== ARHGAP32 – Rho GTPase-activating protein 32 in Homo sapiens ==

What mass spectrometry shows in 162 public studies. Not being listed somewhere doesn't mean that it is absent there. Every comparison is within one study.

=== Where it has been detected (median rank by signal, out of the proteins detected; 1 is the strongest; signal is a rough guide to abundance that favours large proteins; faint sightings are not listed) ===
* D283 Med cells | rank 840 of 9600 (1 study)
* prefrontal cortex | rank 1400 of 8500 (1 study)
* VCaP cells | rank 1500 of 7100 (1 study)
* white matter | rank 1600 of 6900 (1 study)
* trophectoderm-like cells | rank 1900 of 8600 (1 study)
* organotypic epidermis | rank 1900 of 6700 (1 study)
* NCI-H1568 cells | rank 2100 of 7200 (1 study)
* Purkinje cells | rank 1700 of 3400 (1 study)
* motor cortex | rank 1600 of 3000 (1 study)
* Kasumi-1 cells | rank 1600 of 3000 (1 study)
* pancreas | rank 2400 of 6200 (1 study)
* head and neck squamous cell carcinoma tumor | rank 2900 of 9200 (1 study)
* iPSC-derived retinal pigment epithelium | rank 2700 of 7600 (1 study)
* GP2d cells | rank 2400 of 6200 (1 study)
* temporal cortex | rank 2200 of 4800 (2 studies, 1800 to 2700)
* LS180 cells | rank 3300 of 11000 (1 study)
* urothelial cells (Homo sapiens with BK polyomavirus) | rank 2800 of 7500 (1 study)
* urothelial cells | rank 2800 of 7500 (1 study)
* MDA-MB-468 cells | rank 3000 of 8200 (2 studies, 2700 to 3300)
* HPAC cells | rank 2800 of 6100 (1 study)
* CA1 region of hippocampus | rank 2600 of 5300 (1 study)
* SK-BR-3 cells | rank 2700 of 5700 (2 studies)
* platelets | rank 2000 of 3100 (1 study)
* MCF7 cells | rank 2400 of 4400 (4 studies, 1500 to 3500)
* HaCaT cells (Homo sapiens with Human alphaherpesvirus 1) | rank 2800 of 5800 (1 study)
* perirhinal cortex | rank 2600 of 4900 (1 study)
* entorhinal cortex | rank 2600 of 4800 (1 study)
* premotor cortex | rank 2300 of 3700 (1 study)
* hippocampal graft (Homo sapiens with Mus musculus) | rank 3300 of 7600 (1 study)
* LS1034 cells | rank 3400 of 7900 (1 study)
* skin | rank 2300 of 3400 (1 study)
* blastocyst | rank 3000 of 5800 (1 study)
* bronchial epithelial cells | rank 2700 of 4600 (2 studies, 1900 to 3400)
* prostate cancer organoids | rank 3300 of 7100 (1 study)
* cerebral organoids | rank 3400 of 7300 (2 studies, 2700 to 4200)
* cerebral cortex | rank 3000 of 5600 (3 studies, 1700 to 4500)
* HaCaT cells | rank 3700 of 8400 (3 studies, 2700 to 4300)
* MDA-MB-231 cells | rank 3600 of 7900 (4 studies, 2200 to 4200)
* cortical organoids | rank 3200 of 6100 (1 study)
* iPSC-derived neurons | rank 3800 of 8200 (2 studies, 3300 to 4200)
* epidermis of skin equivalent | rank 2500 of 3700 (1 study)
* esophagus | rank 3200 of 6000 (1 study)
* BT-474 cells | rank 3300 of 6100 (3 studies, 3000 to 4700)
* N/TERT-1 keratinocytes | rank 3500 of 6900 (1 study)
* U1 cells (Homo sapiens with Human immunodeficiency virus 1) | rank 3400 of 6400 (1 study)
* colon organoids | rank 3200 of 5400 (2 studies, 1700 to 4600)
* EBC-1 cells | rank 3700 of 7100 (1 study)
* bronchial epithelial cells (Homo sapiens with Severe acute respiratory syndrome-related coronavirus) | rank 3200 of 5400 (1 study)
* 2-cell embryo | rank 3400 of 6100 (1 study)
* iPSC-derived neuronal cells | rank 3900 of 7600 (1 study)
* DLD-1 cells | rank 3200 of 5200 (4 studies, 1100 to 4100)
* hippocampus | rank 2900 of 4200 (3 studies, 2300 to 2900)
* lymphoma cell lines | rank 4200 of 9100 (1 study)
* patient-derived tumoroids | rank 3600 of 6600 (1 study)
* TT cells | rank 4000 of 8100 (1 study)
* bronchial epithelial cells (Homo sapiens with Severe acute respiratory syndrome coronavirus 2) | rank 3300 of 5400 (1 study)
* jejunal mucosa | rank 3600 of 6400 (1 study)
* T47D cells | rank 3600 of 6200 (2 studies, 2700 to 4500)
* U937 cells | rank 3800 of 6800 (2 studies, 3400 to 4200)
* OECM-1 cells | rank 3800 of 6700 (1 study)
* induced neurons | rank 4100 of 7600 (3 studies, 1500 to 5300)
* KBM-7 cells | rank 4200 of 7500 (1 study)
* SW620 cells | rank 4100 of 7300 (2 studies, 4100 to 4200)
* colon goblet cells | rank 4000 of 6800 (1 study)
* HPAF-II cells | rank 3400 of 4900 (1 study)
* cancer cell lines | rank 4000 of 6600 (1 study)
* gastric cancer cell lines | rank 4300 of 7500 (1 study)
* iPSC-derived neural cells | rank 4500 of 8300 (1 study)
* HT-29 cells | rank 4800 of 9400 (2 studies, 4600 to 5000)
* colorectal tumor | rank 4900 of 10000 (1 study)
* THP-1 macrophages | rank 4000 of 6300 (2 studies, 3600 to 4400)
* iPSC-derived midbrain progenitor cells | rank 4100 of 6700 (1 study)
* skin organoid epidermis | rank 4200 of 7100 (1 study)
* MCF10A cells | rank 4300 of 6800 (4 studies, 3700 to 4900)
* NCI-H660 cells | rank 5100 of 9500 (1 study)
* KM12SM cells | rank 4300 of 6700 (1 study)
* Calu-3 cells (Homo sapiens with Severe acute respiratory syndrome coronavirus 2) | rank 4500 of 7400 (2 studies, 4200 to 4900)
* colorectal cancer organoids | rank 4200 of 6200 (1 study)
* brain | rank 4200 of 6300 (1 study)
* EGI-1 cells | rank 4000 of 5800 (1 study)
* THP-1 macrophages (Homo sapiens with Vaccinia virus) | rank 4600 of 7200 (1 study)
* kidney | rank 4300 of 6400 (1 study)
* embryonic stem cells | rank 5200 of 9000 (3 studies, 4700 to 6000)
* HCT116 cells | rank 5100 of 8700 (3 studies, 4800 to 6100)
* renal proximal tubular epithelial cells (Homo sapiens with BK polyomavirus) | rank 4700 of 7500 (1 study)
* Caco-2 cells (Homo sapiens with Severe acute respiratory syndrome coronavirus 2) | rank 4700 of 7400 (1 study)
* Caco-2 cells | rank 4700 of 7400 (1 study)
* iPSC-derived dopaminergic neurons | rank 5100 of 8800 (1 study)
* SW480 cells | rank 5000 of 8200 (2 studies, 4300 to 5600)
* Calu-3 cells | rank 4700 of 7400 (1 study)
* renal proximal tubular epithelial cells | rank 4800 of 7500 (1 study)
* intestinal organoid monolayers (Homo sapiens with microbial community) | rank 4400 of 6300 (1 study)
* embryoid bodies | rank 5400 of 9500 (1 study)
* LNCaP cells | rank 5400 of 8800 (1 study)
* Huh7 cells | rank 5900 of 11000 (1 study)
* iPSC-derived astrocytes (Homo sapiens with JC polyomavirus) | rank 5000 of 7600 (1 study)
* induced pluripotent stem cells | rank 5200 of 8000 (5 studies, 4500 to 6400)
* cultured breast cell line | rank 4800 of 6900 (1 study)
* SNU-C5 cells | rank 5200 of 8000 (1 study)
* SNU-C5 cells (Homo sapiens with Escherichia coli) | rank 5600 of 9100 (1 study)
* HEK293T cells | rank 5400 of 8500 (3 studies, 3900 to 5600)
* 1321N1 cells | rank 6200 of 11000 (1 study)
* BT-20 cells | rank 5400 of 8100 (1 study)
* SH-SY5Y cells | rank 5900 of 9500 (2 studies, 5700 to 6000)
* PANC-1 cells | rank 5400 of 7800 (3 studies, 3900 to 5700)
* COR-L24 cells | rank 5800 of 8500 (1 study)
* iPSC-derived cardiomyocytes | rank 6600 of 11000 (1 study)
* ARPE-19 cells | rank 5800 of 8300 (1 study)
* Merkel cell carcinoma xenograft tumor (Homo sapiens with Mus musculus) | rank 6600 of 11000 (1 study)
* HEK293 cells | rank 6600 of 11000 (1 study)
* HT-1080 cells | rank 6000 of 8900 (1 study)
* foreskin fibroblasts | rank 6200 of 9000 (1 study)
* PC-3 cells | rank 6200 of 9000 (1 study)
* SK-MEL-28 cells | rank 6900 of 11000 (1 study)

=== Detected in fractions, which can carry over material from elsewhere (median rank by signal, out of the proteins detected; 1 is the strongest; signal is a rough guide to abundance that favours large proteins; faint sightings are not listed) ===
* angular gyrus, sarkosyl-insoluble fraction | rank 360 of 7500 (1 study)
* hippocampus, RIPA buffer extract | rank 480 of 4200 (1 study)
* cerebral cortex, synaptoneurosomes | rank 1500 of 5400 (1 study)

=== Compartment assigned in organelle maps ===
* cytosol, including cytoskeleton | HCC827 cells, NCI-H322 cells, U251 cells
* cytosol | NCI-H2009 cells, NCI-H727 cells

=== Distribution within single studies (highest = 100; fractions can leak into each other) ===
* large intestine cancer cell lines 100, stomach cancer cell lines 81, bone cancer cell lines 73, esophagus cancer cell lines 61, down to haematopoietic and lymphoid cancer cell lines 26
* HCC1187 cells 100, SK-BR-3 cells 89, HCC70 cells 74, HCC1937 cells 60, down to BT-549 cells 46
* T47D cells 100, SUM149PT cells 87, HCC1419 cells 71, BT-20 cells 63, down to CAL-51 cells 36
* MDA-MB-453 cells 100, SUM185PE cells 97, MDA-MB-468 cells 89, MDA-MB-231 cells 69, down to HCC2157 cells 55
* Kasumi-9 cells 100, COG-LL-317 cells 80, P30-OHKUBO cells 73, COG-LL-355h cells 70, down to MHH-CALL-3 cells 13
* TT cells 100, COR-L24 cells 40, SU.86.86 cells 13, KYSE-270 cells 11
* HPAC cells 100, PANC-1 cells 42, Panc 10.05 cells 30, AsPC-1 cells 10, down to MIA PaCa-2 cells 3
* fractions of HEK293T cells: REEP5-positive ER membrane vesicles 100, microsomes 12, whole 6

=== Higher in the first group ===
* cortical organoids (IDMA medium) vs undifferentiated iPSCs — 10-week cortical organoids differentiated from human induced pluripotent stem cells vs human induced pluripotent stem cells (UCLiOO017-A-1 line) — 4.1-fold (n=3)
* cortical organoids (BrainPhys medium) vs undifferentiated iPSCs — 10-week cortical organoids differentiated from human induced pluripotent stem cells vs human induced pluripotent stem cells (UCLiOO017-A-1 line) — 1.7-fold (n=3)
* 14 days of differentiation (PBS) vs undifferentiated — human neural stem cells differentiated in culture for 14 days vs human neural stem cells in culture — 2-fold (n=3)
* embryoid body differentiation vs undifferentiated stem cells — embryoid bodies differentiated from human HS980 embryonic stem cells vs human HS980 embryonic stem cells — 1.4-fold (n=3)
* Ngn2-induced neurons (18 days) vs hiPSCs — human hiPSC-derived Ngn2-induced neurons vs human hiPSCs — 6.5-fold (n=2)
* day 2 vs day 0 of neuronal differentiation — H9 human embryonic stem cells differentiating into induced neurons by NGN2 induction — 1.7-fold (n=2)
* day 4 vs day 0 of neuronal differentiation — H9 human embryonic stem cells differentiating into induced neurons by NGN2 induction — 2-fold (n=2)
* day 6 vs day 0 of neuronal differentiation — H9 human embryonic stem cells differentiating into induced neurons by NGN2 induction — 2.1-fold (n=2)
* day 8 vs day 0 of neuronal differentiation — H9 human embryonic stem cells differentiating into induced neurons by NGN2 induction — 2.3-fold (n=2); this study has 2 more such comparisons
* day 3 of neuronal differentiation vs undifferentiated iPSCs — human KOLF2.1J iPSCs differentiated into neurons in culture — 3.6-fold (n=5)
* day 7 of neuronal differentiation vs undifferentiated iPSCs — human KOLF2.1J iPSCs differentiated into neurons in culture — 2.8-fold (n=5)
* day 10 of neuronal differentiation vs undifferentiated iPSCs — human KOLF2.1J iPSCs differentiated into neurons in culture — 2.9-fold (n=5)
* day 14 of neuronal differentiation vs undifferentiated iPSCs — human KOLF2.1J iPSCs differentiated into neurons in culture — 2.6-fold (n=5); this study has 2 more such comparisons
* TGF-β1 (10 days) vs untreated — human MCF10A cells — 1.5-fold (n=2)
* co-culture with neural progenitor cells vs spheroids alone — human MCF-7 breast cancer cells FACS-sorted from 3D spheroids — 1.5-fold (n=4)
* long-term estrogen-deprived (LTED) cells in their own estrogen-free medium vs parental cells in normal medium — human MCF7 breast cancer cells — 1.8-fold (n=3)
* long-term estrogen deprivation vs parental regular medium — human MCF7 breast cancer cells — 1.5-fold (n=3)
* day 3 vs day 0 of neuronal induction, 2D culture — human ReNcell neural stem cells differentiated into neurons — 1.6-fold (n=2)
* day 8 vs day 0 of neuronal induction, 2D culture — human ReNcell neural stem cells differentiated into neurons — 1.6-fold (n=2)
* rosiglitazone vs DMSO (4 days) — in vitro differentiated human SGBS adipocytes — 2.1-fold (n=4)
* 10 µM TBBPS vs DMSO (4 days) — in vitro differentiated human SGBS adipocytes — 2.2-fold (n=4)
* rosiglitazone vs DMSO (8 days) — in vitro differentiated human SGBS adipocytes — 2-fold (n=3)
* 10 µM TBBPS vs DMSO (8 days) — in vitro differentiated human SGBS adipocytes — 1.7-fold (n=4)

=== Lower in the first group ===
* invasive carcinoma vs FOXJ1-negative epithelium — laser-microdissected epithelial cells from human fallopian tube lesions and high-grade serous carcinoma — 1.5-fold (n=6)
* BRG1 knockout after 8 months vs early time point — human HCT116 colorectal cancer cells — 1.4-fold (n=2)
* CB039 (24 h) vs DMSO — human HCT-116 colon cancer cells — 1.5-fold (n=4)
* MG132 vs DMSO in cysteine-free medium — human HEK293T cells — 1.6-fold (n=4)
* replicative senescence vs proliferative cells — human IMR90 lung fibroblasts — 1.6-fold (n=4)
* triciribine (24 h) vs DMSO (24 h) — human KASUMI-10 acute lymphoblastic leukemia cells — 1.3-fold (n=4)
* doxycycline-induced CDS2 knockout vs DMSO vehicle — human OMM2.5 uveal melanoma cells expressing Cas9 with a doxycycline-inducible CDS2 sgRNA — 1.4-fold (n=3)
* RMC-7977 (168 h) vs DMSO — human PANC-1 pancreatic cancer cells — 1.7-fold (n=3)
* CTCF degradation by IAA (24 h) vs untreated — human SEM B-cell acute lymphoblastic leukemia cells carrying an auxin-inducible degron on CTCF — 1.4-fold (n=3)
* CTCF degradation by IAA (48 h) vs untreated — human SEM B-cell acute lymphoblastic leukemia cells carrying an auxin-inducible degron on CTCF — 1.4-fold (n=3)
* TBXT-inhibiting DARPin D4 vs control DARPin E3_5, both with IGFBP3 knockout — human UM-Chor1 chordoma cells expressing Cas9 — 2-fold (n=3)

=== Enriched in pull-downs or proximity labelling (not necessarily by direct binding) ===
* wild-type KRAS PhastID pull-down vs no-bait control — PhastID proximity-labeling streptavidin pull-downs from human A549 cells — 51-fold (n=3)
* KRAS G12C PhastID pull-down vs no-bait control — PhastID proximity-labeling streptavidin pull-downs from human A549 cells — 34-fold (n=3)
* KRAS G12D PhastID pull-down vs no-bait control — PhastID proximity-labeling streptavidin pull-downs from human A549 cells — 23-fold (n=3)
* KRAS G12V PhastID pull-down vs no-bait control — PhastID proximity-labeling streptavidin pull-downs from human A549 cells — 9.1-fold (n=3)
* EPHB6-BirA*-FLAG pull-down vs YFP-BirA*-FLAG control — streptavidin pull-downs from human Flp-In T-REx HEK293 cells expressing BirA* fusion proteins, treated with tetracycline and biotin — quantified only in EPHB6 bait (n=3)
* miniTurbo-CSNK1G1 (30 min biotin) vs miniTurbo-V5 alone (60 min biotin) — streptavidin pull-downs from human HEK293T cells — quantified only in CK1γ1 bait (n=3)
* miniTurbo-CSNK1G3 (30 min biotin) vs miniTurbo-V5 alone (60 min biotin) — streptavidin pull-downs from human HEK293T cells — quantified only in CK1γ3 bait (n=3)
* EPHA2-BirA*-FLAG BioID vs YFP-BirA*-FLAG control — streptavidin pull-downs from human HEK293 T-REx cells expressing BirA*-FLAG fusions, induced with tetracycline and treated with biotin — quantified only in EPHA2 BioID (n=3)
* PRICKLE3 miniTurboID vs miniTurboID alone — streptavidin pull-downs of biotinylated proteins from human HEK293 T-REx cells expressing miniTurboID-V5 — 3.8-fold (n=5)
* BirA-alpha-catenin pull-down vs BirA empty vector — streptavidin pull-downs from human HLF hepatocellular carcinoma cells expressing doxycycline-induced BirA-tagged proteins — quantified only in BirA-CTNNA1 (n=3)
* Kv1.3-TurboID fusion pull-down vs non-TurboID control pull-down — streptavidin pull-downs of biotinylated proteins from human Jurkat T cells — quantified only in Kv1.3-TurboID (n=3)
* Ac4GalNAz-labelled pull-down vs vehicle (DMSO) pull-down — streptavidin pull-downs of newly synthesized extracellular matrix proteins from human NCI-H358 lung carcinoma cell tumoroids — quantified only in tumoroid Ac4GalNAz (n=4)
* HA-NPHP4 wild-type pull-down vs HA-GFP alone — anti-HA pull-downs from human SK-N-BE2 neuroblastoma cells expressing HA-tagged proteins — quantified only in NPHP4 WT (n=4)
* HA-NPHP4 S862N pull-down vs HA-GFP alone — anti-HA pull-downs from human SK-N-BE2 neuroblastoma cells expressing HA-tagged proteins — quantified only in NPHP4 S862N (n=4)
* Flag-Tet2CD pull-down vs empty vector pull-down — anti-FLAG pull-downs from human SW620 colon cancer cells — quantified only in SW620 Tet2CD (n=3, technical repeats)

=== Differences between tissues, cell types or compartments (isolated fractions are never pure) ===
* neurites vs somata, wild-type ZNF804A — Homo sapiens iPSC-derived cortical neurons — 4-fold lower (n=5)

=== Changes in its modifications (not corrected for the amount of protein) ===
* S1058 phosphorylation (A7KAX9): 10% serum (10 min) vs untreated — human BT-474 cells — 1.7-fold lower (n=4)
* S1058 phosphorylation (A7KAX9): 10% serum (10 min) vs untreated — human DLD-1 cells — 2.6-fold lower (n=4)
* S1058 phosphorylation (A7KAX9): 10% serum (10 min) vs untreated — human ML-1 cells — 21-fold lower (n=4)
* S1168 phosphorylation (A7KAX9): 10% serum (10 min) vs untreated — human DLD-1 cells — 1.9-fold higher (n=4)
* S1203 phosphorylation (A7KAX9): cisplatin for 24 h vs untreated, V5-CT45 cells — human OVCAR5 ovarian cancer cells — 2.5-fold lower (n=4)
* S1203 phosphorylation (A7KAX9): DYRK1A(WT)-SFB overexpression vs parental — human RPE-1 retinal pigment epithelial cells — 1.4-fold lower (n=4)
* S1220 phosphorylation (A7KAX9): 10% serum (10 min) vs untreated — human cardiac myocytes (HCM) in culture — 2.1-fold lower (n=4)
* S1220 phosphorylation (A7KAX9): 10% serum (10 min) vs untreated — human ML-1 cells — 3-fold lower (n=4)
* S1234 phosphorylation (A7KAX9): 10% serum (10 min) vs untreated — human HepG2 cells — 13-fold higher (n=4)
* S1401 phosphorylation (A7KAX9): 10% serum (10 min) vs untreated — human BT-474 cells — 9.1-fold lower (n=4)
* S1401 phosphorylation (A7KAX9): 10% serum (10 min) vs untreated — human cardiac myocytes (HCM) in culture — 3.2-fold lower (n=4)
* S1401 phosphorylation (A7KAX9): 10% serum (10 min) vs untreated — human DLD-1 cells — 3.3-fold lower (n=4)
* S1585 phosphorylation (A7KAX9): 10% serum (10 min) vs untreated — human BT-474 cells — 3.4-fold lower (n=4)
* S1585 phosphorylation (A7KAX9): 10% serum (10 min) vs untreated — human DLD-1 cells — 1.9-fold higher (n=4)
* S1585 phosphorylation (A7KAX9): 10% serum (10 min) vs untreated — human HaCaT cells — 2.7-fold higher (n=4)
* S1820 phosphorylation (A7KAX9): DYRK1A(WT)-SFB overexpression vs parental — human RPE-1 retinal pigment epithelial cells — 1.4-fold lower (n=4)
* S1873 phosphorylation (A7KAX9): 10% serum (10 min) vs untreated — human BT-474 cells — 5.9-fold lower (n=4)
* S1873 phosphorylation (A7KAX9): 10% serum (10 min) vs untreated — human DLD-1 cells — 4.8-fold lower (n=4)
* S2015 phosphorylation (A7KAX9): 10% serum (10 min) vs untreated — human DLD-1 cells — 2.3-fold higher (n=4)
* S2016 phosphorylation (A7KAX9): 10% serum (10 min) vs untreated — human BT-474 cells — 6.2-fold lower (n=4)
* S2016 phosphorylation (A7KAX9): 10% serum (10 min) vs untreated — human HaCaT cells — 58-fold higher (n=4)
* S47 phosphorylation (A7KAX9): ETC-159 (56 h) vs vehicle — orthotopic xenograft tumours of human HPAF-II pancreatic cancer cells in NSG mice — 2.6-fold higher (n=5)
* S572 phosphorylation (A7KAX9): 10% serum (10 min) vs untreated — human DLD-1 cells — 1.6-fold higher (n=4)
* S587 phosphorylation (A7KAX9): 10% serum (10 min) vs untreated — human HepG2 cells — 2-fold higher (n=4)
* S587 phosphorylation (A7KAX9): lapatinib (24 h) vs DMSO — human OE19 oesophageal adenocarcinoma cells — 1.8-fold higher (n=3)
* S594 phosphorylation (A7KAX9): 10% serum (10 min) vs untreated — human BT-474 cells — 330-fold lower (n=4)
* S594 phosphorylation (A7KAX9): 10% serum (10 min) vs untreated — human DLD-1 cells — 1.7-fold higher (n=4)
* S594 phosphorylation (A7KAX9): 10% serum (10 min) vs untreated — human ML-1 cells — 3-fold higher (n=4)
* S613 phosphorylation (A7KAX9): RICTOR shRNA vs scrambled shRNA, both not irradiated — human ACHN kidney cancer cells with RICTOR shRNA vs human ACHN kidney cancer cells with scrambled shRNA — 2.2-fold higher (n=4)
* S613 phosphorylation (A7KAX9): CRP-XL (10 µg/ml, 5 min) vs resting — washed blood platelets from healthy adult volunteers — 1.7-fold higher (n=5)
* S613 phosphorylation (A7KAX9): 10% serum (10 min) vs untreated — human BT-474 cells — 1.9-fold higher (n=4)
* S613 phosphorylation (A7KAX9): cisplatin for 24 h vs untreated, V5-CT45 cells — human OVCAR5 ovarian cancer cells — quantified only in CT45 cisplatin 24h (n=4)
* S613 phosphorylation (A7KAX9): LB-100 (4 µM, 12 h) vs untreated — human SW-480 colorectal adenocarcinoma cells — 2.9-fold higher (n=4)
* S662 phosphorylation (A7KAX9): 10% serum (10 min) vs untreated — human HaCaT cells — 3.9-fold lower (n=4)
* S682 phosphorylation (A7KAX9): cisplatin for 24 h vs untreated, V5-CT45 cells — human OVCAR5 ovarian cancer cells — 3.6-fold lower (n=4)
* S682 phosphorylation (A7KAX9): LB-100 (4 µM, 12 h) vs untreated — human SW-480 colorectal adenocarcinoma cells — 1.5-fold higher (n=4)
* S706 phosphorylation (A7KAX9): 4 days vs 0 min of differentiation — human pluripotent stem cells differentiating into cerebral organoids — 1.6-fold higher (n=4)
* S706 phosphorylation (A7KAX9): 8 days vs 0 min of differentiation — human pluripotent stem cells differentiating into cerebral organoids — 2.2-fold higher (n=4)
* S706 and/or S709 phosphorylation (A7KAX9): vvDD-IL2 vaccinia virus infection vs mock — human PANC-1 pancreatic carcinoma cells — 1.4-fold lower (n=4)
* S709 phosphorylation (A7KAX9): lapatinib (24 h) vs DMSO — human OE19 oesophageal adenocarcinoma cells — 1.9-fold higher (n=3)
* S709 phosphorylation (A7KAX9): cisplatin for 24 h vs untreated, V5-CT45 cells — human OVCAR5 ovarian cancer cells — 3.2-fold higher (n=4)
* S731 phosphorylation (A7KAX9): 10% serum (10 min) vs untreated — human DLD-1 cells — 430-fold lower (n=4)
* S732 phosphorylation (A7KAX9): 10% serum (10 min) vs untreated — human HaCaT cells — 170-fold higher (n=4)
* S738 phosphorylation (A7KAX9): 10% serum (10 min) vs untreated — human DLD-1 cells — 2.1-fold lower (n=4)
* S821 phosphorylation (A7KAX9): 10% serum (10 min) vs untreated — human DLD-1 cells — 2.8-fold higher (n=4)
* S856 phosphorylation (A7KAX9): 10% serum (10 min) vs untreated — human BT-474 cells — 1.6-fold higher (n=4)
* S856 phosphorylation (A7KAX9): 10% serum (10 min) vs untreated — human DLD-1 cells — 1.8-fold higher (n=4)
* S856 phosphorylation (A7KAX9): 10% serum (10 min) vs untreated — human HaCaT cells — 2.9-fold higher (n=4)
* S856 phosphorylation (A7KAX9): cisplatin for 24 h vs untreated, V5-CT45 cells — human OVCAR5 ovarian cancer cells — 1.6-fold higher (n=4)
* S863 phosphorylation (A7KAX9): trametinib (1 µM, 2 h) vs DMSO — human WM239a melanoma cells stably expressing BRAF V600E — 7.9-fold lower (n=4)
* S863 phosphorylation (A7KAX9): 100 nM trametinib (2 h) vs DMSO — human WM239a melanoma cells stably transfected with empty vector — 4.1-fold lower (n=4)
* S871 phosphorylation (A7KAX9): 10% serum (10 min) vs untreated — human cardiac myocytes (HCM) in culture — 1.6-fold higher (n=4)
* S892 phosphorylation (A7KAX9): CRP-XL (10 µg/ml, 5 min) vs resting — washed blood platelets from healthy adult volunteers — 1.5-fold lower (n=5)
* S892 phosphorylation (A7KAX9): DYRK1A(WT)-SFB overexpression vs parental — human RPE-1 retinal pigment epithelial cells — 1.3-fold lower (n=4)
* S892 phosphorylation (A7KAX9): differentiated adipocytes (solvent) vs preadipocytes — differentiated human SGBS adipocytes at day 12 vs human SGBS preadipocytes — quantified only in preadipocytes (n=4)
* S892 phosphorylation (A7KAX9): 8 days vs 0 min of differentiation — human pluripotent stem cells differentiating into cerebral organoids — 1.3-fold higher (n=4)
* S904 phosphorylation (A7KAX9): 10% serum (10 min) vs untreated — human BT-474 cells — 1.8-fold lower (n=4)
* S952 phosphorylation (A7KAX9): tamoxifen-resistant (TAMR) vs parental, both serum-starved and unstimulated — human MCF7 breast cancer cells — 3.5-fold lower (n=3)
* S952 phosphorylation (A7KAX9): lapatinib (24 h) vs DMSO — human OE19 oesophageal adenocarcinoma cells — 1.7-fold higher (n=3)
* S952 phosphorylation (A7KAX9): 8 days vs 0 min of differentiation — human pluripotent stem cells differentiating into cerebral organoids — 1.3-fold higher (n=4)
* S952 phosphorylation (A7KAX9): 10 µM L41 (72 h) vs untreated — human U251 glioblastoma cells — 1.6-fold lower (n=4)
* T1236 phosphorylation (A7KAX9): MRTX1257 (72 h) vs DMSO — human NCI-H358 lung cancer cells — 1.4-fold higher (n=4)
* T496 phosphorylation (A7KAX9): 10% serum (10 min) vs untreated — human BT-474 cells — 40-fold lower (n=4)
* T949 phosphorylation (A7KAX9): CRP-XL (10 µg/ml, 5 min) vs resting — washed blood platelets from healthy adult volunteers — 1.3-fold lower (n=5)
* Y2029 phosphorylation (A7KAX9): 10% serum (10 min) vs untreated — human BT-474 cells — 2.4-fold lower (n=4)
* Y621 phosphorylation (A7KAX9): 10% serum (10 min) vs untreated — human BT-474 cells — 2.5-fold lower (n=4)